## Paramyosin (APZ42_029565), Daphnia magna [A0A164PQ36]

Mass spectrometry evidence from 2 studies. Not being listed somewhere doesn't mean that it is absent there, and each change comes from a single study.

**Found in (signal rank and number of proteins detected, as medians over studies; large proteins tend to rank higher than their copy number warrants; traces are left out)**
whole organism: rank 460 of 2300 (1 study)
whole body: rank 910 of 4400 (1 study)
gut: rank 1300 of 5000 (1 study)